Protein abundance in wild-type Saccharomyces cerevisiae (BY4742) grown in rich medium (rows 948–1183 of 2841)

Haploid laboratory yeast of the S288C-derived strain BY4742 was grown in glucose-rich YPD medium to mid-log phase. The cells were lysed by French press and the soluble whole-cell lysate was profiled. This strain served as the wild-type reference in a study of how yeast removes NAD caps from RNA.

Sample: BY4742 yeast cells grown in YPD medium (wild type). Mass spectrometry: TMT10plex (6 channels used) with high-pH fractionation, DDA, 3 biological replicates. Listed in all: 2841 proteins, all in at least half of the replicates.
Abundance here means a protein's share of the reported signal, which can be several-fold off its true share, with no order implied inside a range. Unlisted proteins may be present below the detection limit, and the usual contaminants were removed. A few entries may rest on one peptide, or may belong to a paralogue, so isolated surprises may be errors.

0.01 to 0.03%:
ACP1
ADH5
AIM2
AIM29
ALO1
APD1
ARD1
ARL1
ARP2
ARP4
ASF1
ASP1
ATP15
ATP3
BBC1
CAB4
CAP2
CBC2
CBF1
CDC21
CDC39
CDC55
CDC8
CET1
CGR1
CHA1
CIC1
CMD1
CSR1
CTA1
CUE5
DET1
DHH1
DNM1
DPH1
DPH2
DSE4
DUS1
EBP2
EMG1
EMP47
ENP1
ERG9
FDC1
FOL2
FOX2
FSH3
GAS5
GCD1
GCD6
GCD7
GCN20
GLC8
GLO1
GNA1
GOR1
GPX2
GSP1
GSY1
GTT1
GUT2
HCR1
HEK2
HEM15
HRP1
HSP10
HSP12
HTA1
ILV6
INP53
KAP120
KRE2
KTR1
KTR3
LSM1
LSM2
LSO2
LYS20
MAK21
MAK5
MAS1
MDG1
MDH2
MET12
MET13
MEX67
MGE1
MPM1
MRN1
MRS6
MSH2
MSH6
MSS51
MVP1
MXR1
MYO5
NAS6
NCP1
NET1
NFS1
NHP2
NMA1
NNT1
NOC3
NOP6
NPA3
NSA1
NSP1
NUP120
NUP188
PAN5
PAT1
PBA1
PBP1
PBY1
PDR17
PEX19
PFY1
PGA3
PHO5
PHO84
PHO85
PHO88
PMU1
PNP1
POA1
POT1
PPM2
PRE2
PRE6
PRP19
PRS4
PRS5
PSP2
PUB1
PUF6
RAD23
RAI1
RAM2
RAP1
REP1
REX2
RGI1
RHB1
RHO1
RHO3
RIB2
RIO2
RIX7
RLP24
RNH70
ROT2
RPC17
RPF1
RPF2
RPL17A
RPL26B
RPL37B
RPL38
RPS0B
RPS21A
RPS26A
RPT1
RPT4
RRP14
RRP40
RRP42
RRP43
RRP7
RRP9
RSA4
RTF1
RTG2
SCS2
SDO1
SDS23
SEC17
SEC4
SEC61
SHQ1
SIT4
SMI1
SPA2
SQT1
SRB2
SRP40
SSA4
SSD1
STF1
TAF14
TAF5
TFG2
TFS1
THI80
TIF11
TMA7
TOA1
TOP1
TRA1
TRM1
TRM44
TRM7
TRM732
TRX2
TSR2
UBC1
UBP12
UBP3
UBR1
UFD1
UFD2
UME1
USO1
UTP4
UTP6
UTP7
VMA6
VTI1
YCR051W
YCR087C-A
YCR090C
YER010C
YGL039W
YGL242C
YGR017W
YHR112C
YIR035C
YLR257W
YLR287C
YMR178W
YNL035C
YOR289W
YPD1
YPT31
YRA2
YVH1